Title: Guanine nucleotide-binding protein G(i) subunit alpha-1 (GNAI1) in Gallus gallus

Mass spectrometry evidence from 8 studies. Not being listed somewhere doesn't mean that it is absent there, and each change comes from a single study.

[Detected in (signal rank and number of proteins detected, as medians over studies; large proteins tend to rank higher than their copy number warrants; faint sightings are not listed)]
• brain; #520 of 6300 (1 study)
• chondrogenic micromass culture; #540 of 5900 (1 study)
• midbrain; #2300 of 5800 (1 study)
• DT40 cells; #2400 of 5100 (2 studies, 2300 to 2600)
• liver; #2900 of 5300 (1 study)

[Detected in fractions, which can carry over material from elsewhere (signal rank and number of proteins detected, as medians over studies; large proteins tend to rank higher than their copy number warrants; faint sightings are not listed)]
• pectoralis major muscle, sarcoplasmic reticulum; #410 of 1700 (1 study)

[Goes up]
• chondrogenic micromass cultures from chicken embryonic limb bud chondroprogenitor cells | day 15 vs day 1 of chondrogenic culture | 1.6x (n=3)

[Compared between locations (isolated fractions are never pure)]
• Gallus gallus embryo cells | migrasomes (collagen) vs cell body | 4.2x higher (n=3)
• Gallus gallus embryo cells | migrasomes (trypsin) vs cell body | 3.2x higher (n=2)